ARMC10 – Armadillo repeat containing 10 in Sus scrofa

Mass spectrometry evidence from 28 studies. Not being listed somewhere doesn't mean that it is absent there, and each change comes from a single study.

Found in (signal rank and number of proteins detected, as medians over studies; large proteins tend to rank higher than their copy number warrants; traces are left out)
• artery: no. 240 of 2100 (1 study)
• bladder urothelium: no. 150 of 490 (1 study)
• breast: no. 440 of 2200 (1 study)
• jejunum: no. 560 of 3500 (1 study)
• ileum: no. 580 of 3300 (1 study)
• cecum: no. 610 of 3500 (1 study)
• proximal colon: no. 640 of 3500 (1 study)
• stomach fundus: no. 530 of 2400 (1 study)
• pancreatic ductal organoids: no. 1200 of 8300 (1 study)
• sperm: no. 680 of 1700 (1 study)
• heart: no. 650 of 1400 (1 study)
• caudate nucleus: no. 1300 of 5100 (1 study)
• glomerulus: no. 680 of 1400 (1 study)
• lung lower lobe: no. 1100 of 3200 (1 study)
• small intestine submucosa: no. 690 of 1300 (1 study)
• lung upper lobe: no. 1100 of 2900 (1 study)
• sperm: no. 850 of 1800 (1 study)
• lung: no. 1500 of 4200 (2 studies, 1300 to 1600)
• granulosa cells: no. 1400 of 3700 (2 studies, 710 to 2100)
• right atrium: no. 1700 of 5200 (1 study)
• cerebral cortex: no. 1600 of 4600 (1 study)
• duodenum: no. 1400 of 3500 (1 study)
• vocal fold: no. 990 of 1600 (1 study)
• left atrium: no. 1800 of 5200 (1 study)
• lung: no. 1800 of 4600 (1 study)
• pancreas: no. 2100 of 6500 (2 studies, 1700 to 2600)
• airway leukocytes: no. 1300 of 2400 (1 study)
• right ventricle: no. 2000 of 5000 (1 study)
• heart: no. 1400 of 2400 (1 study)
• kidney: no. 1700 of 3300 (1 study)
• longissimus dorsi muscle: no. 2500 of 5100 (1 study)
• heart left ventricle: no. 2100 of 3500 (1 study)
• liver: no. 2700 of 5600 (1 study)
• peripheral blood mononuclear cells: no. 1900 of 2800 (1 study)
• endometrium: no. 2600 of 5100 (1 study)
• left ventricle: no. 2900 of 5000 (1 study)
• anterior pituitary cells: no. 3700 of 6400 (1 study)

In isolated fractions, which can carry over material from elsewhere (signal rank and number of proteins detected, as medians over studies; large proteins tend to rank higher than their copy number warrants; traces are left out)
• artery, decellularized extracellular matrix: no. 200 of 2400 (1 study)
• breast, decellularized extracellular matrix: no. 270 of 1300 (1 study)
• gastric parietal cells, tubulovesicles: no. 590 of 2400 (1 study)

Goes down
• longissimus dorsi muscle of large-body Lijiang pigs; 6 months vs 0 months old, large-body Lijiang pigs: 1.7-fold (n=3)
• longissimus dorsi muscle of small-body Lijiang pigs; 6 months vs 0 months old, small-body Lijiang pigs: 1.6-fold (n=3)